# glrx-5 (Glutaredoxin) in Caenorhabditis elegans

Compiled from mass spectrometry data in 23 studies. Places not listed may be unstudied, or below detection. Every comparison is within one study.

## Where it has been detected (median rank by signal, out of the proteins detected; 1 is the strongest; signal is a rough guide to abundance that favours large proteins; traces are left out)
- whole animal: #1000 of 4700 (4 studies, 860 to 3100)
- whole body: #1100 of 5100 (5 studies, 840 to 1400)
- larva: #950 of 3300 (1 study)
- dauer larva: #920 of 3100 (1 study)
- whole organism: #1100 of 4100 (6 studies, 760 to 1800)
- adult worm: #940 of 2100 (1 study)
- intestine: #1000 of 2100 (1 study)
- gonad: #1300 of 2500 (1 study)
- L4 larva: #1100 of 1700 (1 study)
- embryo: #1200 of 1900 (1 study)
- young adult: #2000 of 5200 (2 studies, 950 to 3100)

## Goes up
- insoluble fraction of lysate from non-synchronized hsp-17 deletion Caenorhabditis elegans heated at 37 °C; added Sip1 vs no added chaperone: 4-fold (n=4)
- whole adult C. elegans worms; daf-2(e1370) vs wild type, both at day 15 of adulthood: 1.6-fold (n=4)

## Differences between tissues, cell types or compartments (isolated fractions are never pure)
- Caenorhabditis elegans; gonad vs intestine, tissue pooled from five worms: 1.6-fold lower (n=4)